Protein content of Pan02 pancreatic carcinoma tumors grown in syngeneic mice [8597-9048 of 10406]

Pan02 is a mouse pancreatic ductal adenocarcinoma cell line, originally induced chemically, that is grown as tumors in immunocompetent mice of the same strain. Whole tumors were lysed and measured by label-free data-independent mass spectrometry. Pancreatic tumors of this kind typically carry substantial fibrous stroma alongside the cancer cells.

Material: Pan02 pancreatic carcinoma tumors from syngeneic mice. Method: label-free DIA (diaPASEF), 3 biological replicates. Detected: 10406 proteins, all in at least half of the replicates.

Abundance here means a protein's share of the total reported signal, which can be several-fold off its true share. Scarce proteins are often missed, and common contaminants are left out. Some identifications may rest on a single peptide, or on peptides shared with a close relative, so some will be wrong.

Btnl9 Butyrophilin-like protein 9 [2.4 ppm]
Cenpx Centromere protein X [2.4 ppm]
Nlgn4l/Nlgn2/Nlgn3 Neuroligin 4-like [2.4 ppm]
Paat ATPase PAAT [2.4 ppm]
Mb21d2 Nucleotidyltransferase MB21D2 [2.3 ppm]
Cep76 Centrosomal protein of 76 kDa [2.3 ppm]
Rad51b DNA repair protein RAD51 homolog 2 [2.3 ppm]
Oas2 2'-5'-oligoadenylate synthase 2 [2.3 ppm]
Flywch1 FLYWCH-type zinc finger-containing protein 1 [2.3 ppm]
Tceal9 Transcription elongation factor A protein-like 9 [2.3 ppm]
Noct Nocturnin [2.3 ppm]
Lpin2 Phosphatidate phosphatase LPIN2 [2.3 ppm]
Taf11 Transcription initiation factor TFIID subunit 11 [2.3 ppm]
Usp22 Ubiquitin carboxyl-terminal hydrolase 22 [2.3 ppm]
Zkscan1 Zinc finger protein with KRAB and SCAN domains 1 [2.3 ppm]
Mfsd12 Major facilitator superfamily domain-containing protein 12 [2.3 ppm]
C1rl Complement C1r subcomponent-like protein [2.3 ppm]
Tcf20 Transcription factor 20 [2.3 ppm]
Cyb561d1 Probable transmembrane reductase CYB561D1 [2.3 ppm]
Hmgcr 3-hydroxy-3-methylglutaryl-coenzyme A reductase [2.3 ppm]
Zdhhc12 Palmitoyltransferase ZDHHC12 [2.3 ppm]
L3mbtl2 Lethal(3)malignant brain tumor-like protein 2 [2.3 ppm]
Sppl2b Signal peptide peptidase-like 2B [2.3 ppm]
Dpy19l3 Protein C-mannosyl-transferase DPY19L3 [2.3 ppm]
Hdac5 Histone deacetylase 5 [2.3 ppm]
Dop1a Protein DOP1A [2.3 ppm]
Topors E3 ubiquitin-protein ligase Topors [2.3 ppm]
Atg10 Ubiquitin-like-conjugating enzyme ATG10 [2.3 ppm]
Egr2 E3 SUMO-protein ligase EGR2 [2.3 ppm]
Neu3 Sialidase-3 [2.3 ppm]
Q8R092 Protein C1orf43 homolog [2.3 ppm]
Adcy6 Adenylate cyclase type 6 [2.3 ppm]
Ppip5k1 Inositol hexakisphosphate and diphosphoinositol-pentakisphosphate kinase 1 [2.3 ppm]
Stfa1 Stefin-1 [2.3 ppm]
Arhgap21 Rho GTPase-activating protein 21 [2.3 ppm]
Ric8b Chaperone Ric-8B [2.3 ppm]
Creb5 Cyclic AMP-responsive element-binding protein 5 [2.3 ppm]
Ezh1 Histone-lysine N-methyltransferase EZH1 [2.3 ppm]
Large1 Xylosyl- and glucuronyltransferase LARGE1 [2.3 ppm]
Fhip1b FHF complex subunit HOOK-interacting protein 1B [2.3 ppm]
Usp20 Ubiquitin carboxyl-terminal hydrolase 20 [2.3 ppm]
Tulp4 Tubby-related protein 4 [2.3 ppm]
Ttc14 Tetratricopeptide repeat protein 14 [2.3 ppm]
Mettl25 Probable methyltransferase-like protein 25 [2.3 ppm]
Orc2 Origin recognition complex subunit 2 [2.3 ppm]
Stbd1 Starch-binding domain-containing protein 1 [2.3 ppm]
Mospd3 Motile sperm domain-containing protein 3 [2.3 ppm]
Eola1 Protein EOLA1 [2.3 ppm]
Airim AFG2-interacting ribosome maturation factor [2.3 ppm]
Epc2 Enhancer of polycomb homolog 2 [2.3 ppm]
Mtf1 Metal regulatory transcription factor 1 [2.3 ppm]
Fundc1 FUN14 domain-containing protein 1 [2.3 ppm]
Phf19 PHD finger protein 19 [2.3 ppm]
Slc37a3 Sugar phosphate exchanger 3 [2.3 ppm]
Dagla Diacylglycerol lipase-alpha [2.3 ppm]
Pyroxd2 Pyridine nucleotide-disulfide oxidoreductase domain-containing protein 2 [2.3 ppm]
Urah 5-hydroxyisourate hydrolase [2.3 ppm]
Ttc32 Tetratricopeptide repeat protein 32 [2.3 ppm]
Map7 Ensconsin [2.3 ppm]
Tfeb Transcription factor EB [2.3 ppm]
Naa80 N-alpha-acetyltransferase 80 [2.3 ppm]
Map4k3 Mitogen-activated protein kinase kinase kinase kinase 3 [2.3 ppm]
Q8C708 Transmembrane protein C16orf54 homolog [2.3 ppm]
Nptxr Neuronal pentraxin receptor [2.3 ppm]
Anapc13 Anaphase-promoting complex subunit 13 [2.3 ppm]
Rad51d DNA repair protein RAD51 homolog 4 [2.3 ppm]
Zfp2 Zinc finger protein ZFP2 [2.3 ppm]
Fos Protein c-Fos [2.3 ppm]
Dsg2 Desmoglein-2 [2.3 ppm]
Ly6i Lymphocyte antigen 6I [2.3 ppm]
Zdhhc24 Probable palmitoyltransferase ZDHHC24 [2.3 ppm]
Igf2bp1 Insulin-like growth factor 2 mRNA-binding protein 1 [2.3 ppm]
Slco2b1 Solute carrier organic anion transporter family member 2B1 [2.3 ppm]
Dtx4 E3 ubiquitin-protein ligase DTX4 [2.2 ppm]
Ss18 Protein SSXT [2.2 ppm]
Lims2 LIM and senescent cell antigen-like-containing domain protein 2 [2.2 ppm]
Dcaf11 DDB1- and CUL4-associated factor 11 [2.2 ppm]
Uri1 Unconventional prefoldin RPB5 interactor [2.2 ppm]
Med26 Mediator of RNA polymerase II transcription subunit 26 [2.2 ppm]
Scn8a Sodium channel protein type 8 subunit alpha [2.2 ppm]
Cep350 Centrosome-associated protein 350 [2.2 ppm]
Mitf Microphthalmia-associated transcription factor [2.2 ppm]
Znf106 Zinc finger protein 106 [2.2 ppm]
Aatk Serine/threonine-protein kinase LMTK1 [2.2 ppm]
Mterf2 Transcription termination factor 2, mitochondrial [2.2 ppm]
Med29 Mediator of RNA polymerase II transcription subunit 29 [2.2 ppm]
Poll DNA polymerase lambda [2.2 ppm]
Myorg Myogenesis-regulating glycosidase [2.2 ppm]
Mfap3 Microfibril-associated glycoprotein 3 [2.2 ppm]
Immp1l Mitochondrial inner membrane protease subunit 1 [2.2 ppm]
Pard6g Partitioning defective 6 homolog gamma [2.2 ppm]
Irf2 Interferon regulatory factor 2 [2.2 ppm]
Hspa12a Heat shock 70 kDa protein 12A [2.2 ppm]
Chst2 Carbohydrate sulfotransferase 2 [2.2 ppm]
Rusc2 AP-4 complex accessory subunit RUSC2 [2.2 ppm]
Irak2 Interleukin-1 receptor-associated kinase-like 2 [2.2 ppm]
Paip2b Polyadenylate-binding protein-interacting protein 2B [2.2 ppm]
Siva1 Apoptosis regulatory protein Siva [2.2 ppm]
Gpr39 G-protein coupled receptor 39 [2.2 ppm]
B3gnt8 UDP-GlcNAc:betaGal beta-1,3-N-acetylglucosaminyltransferase 8 [2.2 ppm]
Slc19a1 Reduced folate transporter [2.2 ppm]
Gmpr GMP reductase 1 [2.2 ppm]
Rell1 RELT-like protein 1 [2.2 ppm]
Ice2 Little elongation complex subunit 2 [2.2 ppm]
Zfp26 Zinc finger protein 26 [2.2 ppm]
Rad51 DNA repair protein RAD51 homolog 1 [2.2 ppm]
Bbs4 BBSome complex member BBS4 [2.2 ppm]
Tead3 Transcriptional enhancer factor TEF-5 [2.2 ppm]
Fbxo21 F-box only protein 21 [2.2 ppm]
Sec14l2 SEC14-like protein 2 [2.2 ppm]
Pex2 Peroxisome biogenesis factor 2 [2.2 ppm]
Bclaf3 BCLAF1 and THRAP3 family member 3 [2.2 ppm]
Znf263 Zinc finger protein 263 [2.2 ppm]
Rgma Repulsive guidance molecule A [2.2 ppm]
Ksr1 Kinase suppressor of Ras 1 [2.2 ppm]
Kcnj10 ATP-sensitive inward rectifier potassium channel 10 [2.2 ppm]
Tbc1d7 TBC1 domain family member 7 [2.2 ppm]
Det1 DET1 homolog [2.2 ppm]
Mrs2 Magnesium transporter MRS2 homolog, mitochondrial [2.2 ppm]
Il1r2 Interleukin-1 receptor type 2 [2.2 ppm]
Znf48 Zinc finger protein 48 [2.2 ppm]
Mnd1 Meiotic nuclear division protein 1 homolog [2.2 ppm]
Zmat5 Zinc finger matrin-type protein 5 [2.2 ppm]
Fsip2 Fibrous sheath-interacting protein 2 [2.2 ppm]
Tada2a Transcriptional adapter 2-alpha [2.2 ppm]
Klhdc10 Kelch domain-containing protein 10 [2.2 ppm]
Cklf Chemokine-like factor [2.2 ppm]
Mrfap1 MORF4 family-associated protein 1 [2.2 ppm]
Zfp41 Zinc finger protein 41 [2.2 ppm]
Triap1 TP53-regulated inhibitor of apoptosis 1 [2.2 ppm]
Nsd1 Histone-lysine N-methyltransferase, H3 lysine-36 specific [2.2 ppm]
Cpeb4 Cytoplasmic polyadenylation element-binding protein 4 [2.2 ppm]
Eif4enif1 Eukaryotic translation initiation factor 4E transporter [2.2 ppm]
Psrc1 Proline/serine-rich coiled-coil protein 1 [2.2 ppm]
Rxrg Retinoic acid receptor RXR-gamma [2.2 ppm]
Osbpl6 Oxysterol-binding protein-related protein 6 [2.2 ppm]
Knop1 Lysine-rich nucleolar protein 1 [2.2 ppm]
Bard1 BRCA1-associated RING domain protein 1 [2.2 ppm]
Dhtkd1 2-oxoadipate dehydrogenase complex component E1 [2.2 ppm]
Armc7 Armadillo repeat-containing protein 7 [2.2 ppm]
Tab3 TGF-beta-activated kinase 1 and MAP3K7-binding protein 3 [2.2 ppm]
Gas2l1 GAS2-like protein 1 [2.2 ppm]
Hyal2 Hyaluronidase-2 [2.2 ppm]
Zfand2b AN1-type zinc finger protein 2B [2.2 ppm]
Raet1d Retinoic acid early-inducible protein 1-delta [2.2 ppm]
Pdcd1 Programmed cell death protein 1 [2.2 ppm]
Sbf2 Myotubularin-related protein 13 [2.1 ppm]
Adh7 All-trans-retinol dehydrogenase [NAD(+)] ADH7 [2.1 ppm]
Slc35f5 Solute carrier family 35 member F5 [2.1 ppm]
Kmt5a N-lysine methyltransferase KMT5A [2.1 ppm]
Mtcl3 Microtubule cross-linking factor 3 [2.1 ppm]
Dchs1 Protocadherin-16 [2.1 ppm]
Rhobtb3 Rho-related BTB domain-containing protein 3 [2.1 ppm]
Prxl2c Peroxiredoxin-like 2C [2.1 ppm]
Slc66a2 Solute carrier family 66 member 2 [2.1 ppm]
Bhlhe40 Class E basic helix-loop-helix protein 40 [2.1 ppm]
Rab38 Ras-related protein Rab-38 [2.1 ppm]
Q8BGC1 UPF0489 protein C5orf22 homolog [2.1 ppm]
Akr1c18 Aldo-keto reductase family 1 member C18 [2.1 ppm]
Pkp2 Plakophilin-2 [2.1 ppm]
Tbc1d10c Carabin [2.1 ppm]
Jade2 E3 ubiquitin-protein ligase Jade-2 [2.1 ppm]
Enpp3 Ectonucleotide pyrophosphatase/phosphodiesterase family member 3 [2.1 ppm]
Paxip1 PAX-interacting protein 1 [2.1 ppm]
Nek4 Serine/threonine-protein kinase Nek4 [2.1 ppm]
Mrm2 rRNA methyltransferase 2, mitochondrial [2.1 ppm]
Oxld1 Oxidoreductase-like domain-containing protein 1 [2.1 ppm]
Evi2a Protein EVI2A [2.1 ppm]
Dusp14 Dual specificity protein phosphatase 14 [2.1 ppm]
Cyb561 Transmembrane ascorbate-dependent reductase CYB561 [2.1 ppm]
Col8a2 Collagen alpha-2(VIII) chain [2.1 ppm]
St3gal6 Type 2 lactosamine alpha-2,3-sialyltransferase [2.1 ppm]
Creb3l2 Cyclic AMP-responsive element-binding protein 3-like protein 2 [2.1 ppm]
Meis3 Homeobox protein Meis3 [2.1 ppm]
Mid1 E3 ubiquitin-protein ligase Midline-1 [2.1 ppm]
Thap4 Peroxynitrite isomerase THAP4 [2.1 ppm]
Alkbh1 Nucleic acid dioxygenase ALKBH1 [2.1 ppm]
Q922M7 Ashwin [2.1 ppm]
Hoga1 4-hydroxy-2-oxoglutarate aldolase, mitochondrial [2.1 ppm]
B3galt4 Beta-1,3-galactosyltransferase 4 [2.1 ppm]
Evpl Envoplakin [2.1 ppm]
Smim1 Small integral membrane protein 1 [2.1 ppm]
Uqcr11 Cytochrome b-c1 complex subunit 10 [2.1 ppm]
Snx19 Sorting nexin-19 [2.1 ppm]
Homer1 Homer protein homolog 1 [2.1 ppm]
Mns1 Meiosis-specific nuclear structural protein 1 [2.1 ppm]
Nfatc2ip NFATC2-interacting protein [2.1 ppm]
Rnf19b E3 ubiquitin-protein ligase RNF19B [2.1 ppm]
Zmat3 Zinc finger matrin-type protein 3 [2.1 ppm]
Shroom4 Protein Shroom4 [2.1 ppm]
Eif1ad Probable RNA-binding protein EIF1AD [2.1 ppm]
C2cd3 C2 domain-containing protein 3 [2.1 ppm]
Gimap1 GTPase IMAP family member 1 [2.1 ppm]
Gpn2 GPN-loop GTPase 2 [2.1 ppm]
Gmeb1 Glucocorticoid modulatory element-binding protein 1 [2.1 ppm]
Txndc16 Thioredoxin domain-containing protein 16 [2.1 ppm]
Espl1 Separin [2.1 ppm]
Cubn Cubilin [2.1 ppm]
Pcdhga4 Protocadherin gamma-A4 [2.1 ppm]
Jade1 Protein Jade-1 [2.1 ppm]
Ung Uracil-DNA glycosylase [2.1 ppm]
Ofd1 Centriole and centriolar satellite protein OFD1 [2.1 ppm]
Taf10 Transcription initiation factor TFIID subunit 10 [2.1 ppm]
Papolg Poly(A) polymerase gamma [2.1 ppm]
Ppm1d Protein phosphatase 1D [2.1 ppm]
Myoz3 Myozenin-3 [2.1 ppm]
Blzf1 Golgin-45 [2.1 ppm]
Map4k1 Mitogen-activated protein kinase kinase kinase kinase 1 [2.1 ppm]
Dcun1d3 DCN1-like protein 3 [2.1 ppm]
Rtn4rl2 Reticulon-4 receptor-like 2 [2.1 ppm]
Ipcef1 Interactor protein for cytohesin exchange factors 1 [2.1 ppm]
Spc25 Kinetochore protein Spc25 [2.1 ppm]
Plekha7 Pleckstrin homology domain-containing family A member 7 [2.1 ppm]
Kics2 KICSTOR subunit 2 [2.1 ppm]
Adam8 Disintegrin and metalloproteinase domain-containing protein 8 [2.1 ppm]
Aurka Aurora kinase A [2.1 ppm]
Cd101 Immunoglobulin superfamily member 2 [2 ppm]
Idnk Probable gluconokinase [2 ppm]
Ppp1r35 Protein phosphatase 1 regulatory subunit 35 [2 ppm]
Casd1 N-acetylneuraminate (7)9-O-acetyltransferase [2 ppm]
Fam83d Protein FAM83D [2 ppm]
Cobl Protein cordon-bleu [2 ppm]
Dus4l tRNA-dihydrouridine(20a/20b) synthase [NAD(P)+]-like [2 ppm]
Ndst2 Bifunctional heparan sulfate N-deacetylase/N-sulfotransferase 2 [2 ppm]
Reck Reversion-inducing cysteine-rich protein with Kazal motifs [2 ppm]
Dmwd Dystrophia myotonica WD repeat-containing protein [2 ppm]
Dcp2 m7GpppN-mRNA hydrolase [2 ppm]
Kat6a Histone acetyltransferase KAT6A [2 ppm]
P04940 Ig kappa chain V-VI region NQ2-17.4.1 [2 ppm]
Rit1 GTP-binding protein Rit1 [2 ppm]
Capn6 Calpain-6 [2 ppm]
Cd99l2 CD99 antigen-like protein 2 [2 ppm]
Lyrm9 LYR motif-containing protein 9 [2 ppm]
Kif20b Kinesin-like protein KIF20B [2 ppm]
Kif14 Kinesin-like protein KIF14 [2 ppm]
Amt Aminomethyltransferase, mitochondrial [2 ppm]
Slc45a4 Solute carrier family 45 member 4 [2 ppm]
Cript Cysteine-rich PDZ-binding protein [2 ppm]
Ppm1m Protein phosphatase 1M [2 ppm]
Fanca Fanconi anemia group A protein homolog [2 ppm]
Spry2 Protein sprouty homolog 2 [2 ppm]
Fam241b Protein FAM241B [2 ppm]
Fpr1 fMet-Leu-Phe receptor [2 ppm]
Pram1 PML-RARA-regulated adapter molecule 1 [2 ppm]
Cenpi Centromere protein I [2 ppm]
Klf12 Krueppel-like factor 12 [2 ppm]
Tbc1d14 TBC1 domain family member 14 [2 ppm]
Irf1 Interferon regulatory factor 1 [2 ppm]
Znf672 Zinc finger protein 672 [2 ppm]
Nfil3 Nuclear factor interleukin-3-regulated protein [2 ppm]
Tesk1 Dual specificity testis-specific protein kinase 1 [2 ppm]
Trim37 E3 ubiquitin-protein ligase TRIM37 [2 ppm]
Zcchc4 rRNA N(6)-adenosine-methyltransferase ZCCHC4 [2 ppm]
Gemin7 Gem-associated protein 7 [2 ppm]
Llgl2 LLGL scribble cell polarity complex component 2 [2 ppm]
Lrp6 Low-density lipoprotein receptor-related protein 6 [2 ppm]
Cdip1 Cell death-inducing p53-target protein 1 [2 ppm]
Meis2 Homeobox protein Meis2 [2 ppm]
Lpin3 Phosphatidate phosphatase LPIN3 [2 ppm]
Klf4 Krueppel-like factor 4 [2 ppm]
Gnai1 Guanine nucleotide-binding protein G(i) subunit alpha-1 [2 ppm]
B3galnt2 UDP-GalNAc:beta-1,3-N-acetylgalactosaminyltransferase 2 [2 ppm]
Nrcam Neuronal cell adhesion molecule [2 ppm]
Hoxc9 Homeobox protein Hox-C9 [2 ppm]
Angpt2 Angiopoietin-2 [2 ppm]
D3Ertd751e UPF0462 protein C4orf33 homolog [2 ppm]
Krt20 Keratin, type I cytoskeletal 20 [2 ppm]
Nudt1 Oxidized purine nucleoside triphosphate hydrolase [2 ppm]
Pex7 Peroxisomal targeting signal 2 receptor [2 ppm]
Lrp2 Low-density lipoprotein receptor-related protein 2 [2 ppm]
St6galnac4 Alpha-N-acetyl-neuraminyl-2,3-beta-galactosyl-1,3-N-acetyl-galactosaminide alpha-2,6-sialyltransferase [2 ppm]
Gtf2h1 General transcription factor IIH subunit 1 [2 ppm]
Pdcd1lg2 Programmed cell death 1 ligand 2 [2 ppm]
Firrm FIGNL1-interacting regulator of recombination and mitosis [2 ppm]
Fcho1 F-BAR domain only protein 1 [2 ppm]
Desi2 Deubiquitinase DESI2 [2 ppm]
Fbrs Probable fibrosin-1 [2 ppm]
Fbxl3 F-box/LRR-repeat protein 3 [2 ppm]
Ccdc69 Coiled-coil domain-containing protein 69 [2 ppm]
Samd1 Sterile alpha motif domain-containing protein 1 [2 ppm]
P01643 Ig kappa chain V-V region MOPC 173 [2 ppm]
Iqce IQ domain-containing protein E [2 ppm]
Map3k11 Mitogen-activated protein kinase kinase kinase 11 [2 ppm]
Nr2c1 Nuclear receptor subfamily 2 group C member 1 [2 ppm]
Cracr2b EF-hand calcium-binding domain-containing protein 4A [2 ppm]
Hbegf Proheparin-binding EGF-like growth factor [2 ppm]
Arl13b ADP-ribosylation factor-like protein 13B [2 ppm]
Adamts4 A disintegrin and metalloproteinase with thrombospondin motifs 4 [2 ppm]
Rmnd5b E3 ubiquitin-protein transferase RMND5B [2 ppm]
Polg2 DNA polymerase subunit gamma-2 [2 ppm]
Trub2 Pseudouridylate synthase TRUB2, mitochondrial [2 ppm]
Pdx1 Pancreas/duodenum homeobox protein 1 [2 ppm]
Pigl N-acetylglucosaminyl-phosphatidylinositol de-N-acetylase [1.9 ppm]
Hpse Heparanase [1.9 ppm]
Nr1d1 Nuclear receptor subfamily 1 group D member 1 [1.9 ppm]
Arv1 Protein ARV1 [1.9 ppm]
Epha4 Ephrin type-A receptor 4 [1.9 ppm]
Marveld2 MARVEL domain-containing protein 2 [1.9 ppm]
Hspb7 Heat shock protein beta-7 [1.9 ppm]
Plscr2 Phospholipid scramblase 2 [1.9 ppm]
Txlnb Beta-taxilin [1.9 ppm]
Polr3g DNA-directed RNA polymerase III subunit RPC7 [1.9 ppm]
Slc36a4 Neutral amino acid uniporter 4 [1.9 ppm]
Nol4l Nucleolar protein 4-like [1.9 ppm]
Dmac1 Distal membrane-arm assembly complex protein 1 [1.9 ppm]
Angel1 Protein angel homolog 1 [1.9 ppm]
Tstd2 Thiosulfate sulfurtransferase/rhodanese-like domain-containing protein 2 [1.9 ppm]
Gse1 Genetic suppressor element 1 [1.9 ppm]
Ccdc117 Coiled-coil domain-containing protein 117 [1.9 ppm]
Sec22a Vesicle-trafficking protein SEC22a [1.9 ppm]
Mynn Myoneurin [1.9 ppm]
Frs2 Fibroblast growth factor receptor substrate 2 [1.9 ppm]
Rffl E3 ubiquitin-protein ligase rififylin [1.9 ppm]
Clmn Calmin [1.9 ppm]
Cox17 Cytochrome c oxidase copper chaperone [1.9 ppm]
Srr Serine racemase [1.9 ppm]
Milr1 Allergin-1 [1.9 ppm]
Fam241a Uncharacterized protein FAM241A [1.9 ppm]
Fam111a Serine protease FAM111A [1.9 ppm]
Phkg1 Phosphorylase b kinase gamma catalytic chain, skeletal muscle/heart isoform [1.9 ppm]
Paqr7 Membrane progestin receptor alpha [1.9 ppm]
Klf3 Krueppel-like factor 3 [1.9 ppm]
Rhou Rho-related GTP-binding protein RhoU [1.9 ppm]
Hykk Hydroxylysine kinase [1.9 ppm]
Irf7 Interferon regulatory factor 7 [1.9 ppm]
Cenpu Centromere protein U [1.9 ppm]
Myc Myc proto-oncogene protein [1.9 ppm]
Ctnnal1 Alpha-catulin [1.9 ppm]
Ror1 Inactive tyrosine-protein kinase transmembrane receptor ROR1 [1.9 ppm]
Id1 DNA-binding protein inhibitor ID-1 [1.9 ppm]
Wrap73 WD repeat-containing protein WRAP73 [1.9 ppm]
Tcf12 Transcription factor 12 [1.9 ppm]
Manea Glycoprotein endo-alpha-1,2-mannosidase [1.9 ppm]
Brip1 Fanconi anemia group J protein homolog [1.9 ppm]
Cdkn1a Cyclin-dependent kinase inhibitor 1 [1.9 ppm]
Dctd Deoxycytidylate deaminase [1.9 ppm]
Lto1 Protein LTO1 homolog [1.9 ppm]
Usp18 Ubl carboxyl-terminal hydrolase 18 [1.9 ppm]
Ube3d E3 ubiquitin-protein ligase E3D [1.9 ppm]
Fcrla Fc receptor-like A [1.9 ppm]
Plekhh1 Pleckstrin homology domain-containing family H member 1 [1.9 ppm]
Snapc4 snRNA-activating protein complex subunit 4 [1.9 ppm]
Diaph3 Protein diaphanous homolog 3 [1.9 ppm]
Skil Ski-like protein [1.9 ppm]
Bbx HMG box transcription factor BBX [1.9 ppm]
Hcar2 Hydroxycarboxylic acid receptor 2 [1.9 ppm]
F8 Coagulation factor VIII [1.9 ppm]
Itgb1bp1 Integrin beta-1-binding protein 1 [1.9 ppm]
Agap2 Arf-GAP with GTPase, ANK repeat and PH domain-containing protein 2 [1.9 ppm]
Dipk1b Divergent protein kinase domain 1B [1.9 ppm]
Asxl2 Putative Polycomb group protein ASXL2 [1.9 ppm]
Ift57 Intraflagellar transport protein 57 homolog [1.9 ppm]
Fam171a2 Protein FAM171A2 [1.9 ppm]
Ptrh1 Probable peptidyl-tRNA hydrolase [1.9 ppm]
Trem2 Triggering receptor expressed on myeloid cells 2 [1.9 ppm]
Ndufaf6 NADH dehydrogenase (ubiquinone) complex I, assembly factor 6 [1.9 ppm]
Vps9d1 VPS9 domain-containing protein 1 [1.9 ppm]
Btbd9 BTB/POZ domain-containing protein 9 [1.9 ppm]
Ppp1r14c Protein phosphatase 1 regulatory subunit 14C [1.9 ppm]
Tmem248 Transmembrane protein 248 [1.9 ppm]
Asb11 Ankyrin repeat and SOCS box protein 11 [1.9 ppm]
Il15ra Interleukin-15 receptor subunit alpha [1.9 ppm]
Znf728 Zinc finger protein 728 [1.9 ppm]
Mvb12b Multivesicular body subunit 12B [1.9 ppm]
Dgcr2 Integral membrane protein DGCR2/IDD [1.9 ppm]
Robo2 Roundabout homolog 2 [1.9 ppm]
Tasp1 Threonine aspartase 1 [1.9 ppm]
Tgif1 Homeobox protein TGIF1 [1.9 ppm]
Dtnb Dystrobrevin beta [1.9 ppm]
Nckap5l Nck-associated protein 5-like [1.9 ppm]
Fbxw4 F-box/WD repeat-containing protein 4 [1.9 ppm]
Znf467 Zinc finger protein 467 [1.8 ppm]
Cep78 Centrosomal protein of 78 kDa [1.8 ppm]
Fam193a Protein FAM193A [1.8 ppm]
Rbm43 RNA-binding protein 43 [1.8 ppm]
Cd302 CD302 antigen [1.8 ppm]
Rad18 E3 ubiquitin-protein ligase RAD18 [1.8 ppm]
Kifc3 Kinesin-like protein KIFC3 [1.8 ppm]
Nopchap1 NOP protein chaperone 1 [1.8 ppm]
Mgarp Protein MGARP [1.8 ppm]
Sgtb Small glutamine-rich tetratricopeptide repeat-containing protein beta [1.8 ppm]
Arhgap39 Rho GTPase-activating protein 39 [1.8 ppm]
Adam23 Disintegrin and metalloproteinase domain-containing protein 23 [1.8 ppm]
Znf609 Zinc finger protein 609 [1.8 ppm]
Nudt13 NAD(P)H pyrophosphatase NUDT13, mitochondrial [1.8 ppm]
Msl1 Male-specific lethal 1 homolog [1.8 ppm]
Amotl2 Angiomotin-like protein 2 [1.8 ppm]
Wdsub1 WD repeat, SAM and U-box domain-containing protein 1 [1.8 ppm]
Rhbdf2 Inactive rhomboid protein 2 [1.8 ppm]
Bmf Bcl-2-modifying factor [1.8 ppm]
Mapk8ip3 C-Jun-amino-terminal kinase-interacting protein 3 [1.8 ppm]
Slc9a8 Sodium/hydrogen exchanger 8 [1.8 ppm]
Tead4 Transcriptional enhancer factor TEF-3 [1.8 ppm]
Suv39h2 Histone-lysine N-methyltransferase SUV39H2 [1.8 ppm]
Fem1c Protein fem-1 homolog C [1.8 ppm]
Ces1f Carboxylesterase 1F [1.8 ppm]
Mob3c MOB kinase activator 3C [1.8 ppm]
Bahd1 Bromo adjacent homology domain-containing 1 protein [1.8 ppm]
Col6a5 Collagen alpha-5(VI) chain [1.8 ppm]
Amy1 Alpha-amylase 1 [1.8 ppm]
Lrrc42 Leucine-rich repeat-containing protein 42 [1.8 ppm]
Dennd5b DENN domain-containing protein 5B [1.8 ppm]
Gdf3 Growth/differentiation factor 3 [1.8 ppm]
Igsf10 Immunoglobulin superfamily member 10 [1.8 ppm]
Zfp62 Zinc finger protein 62 [1.8 ppm]
Ptprf Receptor-type tyrosine-protein phosphatase F [1.8 ppm]
Znf281 Zinc finger protein 281 [1.8 ppm]
Crtc3 CREB-regulated transcription coactivator 3 [1.8 ppm]
Smim19 Small integral membrane protein 19 [1.8 ppm]
Trpm7 Transient receptor potential cation channel subfamily M member 7 [1.8 ppm]
Phkg2 Phosphorylase b kinase gamma catalytic chain, liver/testis isoform [1.8 ppm]
Paqr4 Progestin and adipoQ receptor family member 4 [1.8 ppm]
Zcrb1 Zinc finger CCHC-type and RNA-binding motif-containing protein 1 [1.8 ppm]
Mfsd9 Major facilitator superfamily domain-containing protein 9 [1.8 ppm]
Spdl1 Protein Spindly [1.8 ppm]
Fbxo10 F-box only protein 10 [1.8 ppm]
Flrt2 Leucine-rich repeat transmembrane protein FLRT2 [1.8 ppm]
Dennd2d DENN domain-containing protein 2D [1.8 ppm]
Ska3 SKA complex subunit 3 [1.8 ppm]
Rnf166 E3 ubiquitin-protein ligase RNF166 [1.8 ppm]
Apba1 Amyloid-beta A4 precursor protein-binding family A member 1 [1.8 ppm]
B4galt5 Beta-1,4-galactosyltransferase 5 [1.8 ppm]
Znf24 Zinc finger protein 24 [1.8 ppm]
Ccnt2 Cyclin-T2 [1.8 ppm]
Cep290 Centrosomal protein of 290 kDa [1.8 ppm]
Znf143 Zinc finger protein 143 [1.8 ppm]
Mtmr4 Phosphatidylinositol-3,5-bisphosphate 3-phosphatase MTMR4 [1.8 ppm]
Usp45 Ubiquitin carboxyl-terminal hydrolase 45 [1.8 ppm]
Apc Adenomatous polyposis coli protein [1.8 ppm]
Ing3 Inhibitor of growth protein 3 [1.8 ppm]
Nrap Nebulin-related-anchoring protein [1.8 ppm]
Tlcd4 TLC domain-containing protein 4 [1.8 ppm]
Phf11a PHD finger protein 11A [1.8 ppm]
Pias3 E3 SUMO-protein ligase PIAS3 [1.8 ppm]
Aph1c Putative gamma-secretase subunit APH-1C [1.8 ppm]
Foxs1 Forkhead box protein S1 [1.8 ppm]
Lnx2 Ligand of Numb protein X 2 [1.8 ppm]
Nudt12 NAD-capped RNA hydrolase NUDT12 [1.8 ppm]
Alox12 Polyunsaturated fatty acid lipoxygenase ALOX12 [1.8 ppm]
Mcrip2 MAPK regulated corepressor interacting protein 2 [1.8 ppm]
Ednra Endothelin-1 receptor [1.8 ppm]
Adamts12 A disintegrin and metalloproteinase with thrombospondin motifs 12 [1.8 ppm]
B3gnt9 UDP-GlcNAc:betaGal beta-1,3-N-acetylglucosaminyltransferase 9 [1.8 ppm]
Znf382 Zinc finger protein 382 [1.8 ppm]
Fcn2 Ficolin-2 [1.7 ppm]
Pcgf5 Polycomb group RING finger protein 5 [1.7 ppm]
Plxdc1 Plexin domain-containing protein 1 [1.7 ppm]
Proc Vitamin K-dependent protein C [1.7 ppm]
Samtor S-adenosylmethionine sensor upstream of mTORC1 [1.7 ppm]
Q99KU6 Bombesin receptor-activated protein C6orf89 homolog [1.7 ppm]
Kansl1 KAT8 regulatory NSL complex subunit 1 [1.7 ppm]
Cyp2d26 Cytochrome P450 2D26 [1.7 ppm]